# Pseudomonas putida mqo3 – Probable malate:quinone oxidoreductase 3

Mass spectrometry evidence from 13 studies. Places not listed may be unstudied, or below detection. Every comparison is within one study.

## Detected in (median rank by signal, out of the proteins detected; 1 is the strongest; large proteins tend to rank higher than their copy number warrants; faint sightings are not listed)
cultured cells [rank 1100 of 2100 (12 studies, middle half 880 to 1200)]

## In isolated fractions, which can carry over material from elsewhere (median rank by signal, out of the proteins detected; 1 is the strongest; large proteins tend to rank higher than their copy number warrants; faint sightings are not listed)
cultured cells, membranes [rank 280 of 2400 (1 study)]

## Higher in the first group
acetate vs glucose as carbon source, in Pseudomonas putida KT2440 wild-type strain cultures: 3.3× (n=3)
24 h vs 8 h in deepwell plates, in Pseudomonas putida KT2440 engineered strain 2595: 2× (n=3)
48 h vs 8 h in deepwell plates, in Pseudomonas putida KT2440 engineered strain 2595: 1.7× (n=3)
24 h vs 8 h in tubes, in Pseudomonas putida KT2440 engineered strain 2595: 2.2× (n=3)
48 h vs 8 h in tubes, in Pseudomonas putida KT2440 engineered strain 2595: 1.9× (n=3)
CRISPRi PP_0813+PP_0814+PP_0815 vs control strain, in Pseudomonas putida KT2440 CRISPRi strains engineered for isoprenol production: 2.9× (n=3)

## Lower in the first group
2-aminoethylphosphonate as sole phosphorus source vs low phosphate, in membrane-enriched fraction of cultured Pseudomonas putida BIRD-1 ΔaepXVW mutant cells: 3.1× (n=3)
L-malate added to D-alanine vs D-alanine alone, in engineered Pseudomonas putida KT2440 strain grown in M9 minimal medium: 2.3× (n=3)
50 uM PQQ vs DMSO, start-phase culture, in Pseudomonas putida KT2440 cells: 1.9× (n=4)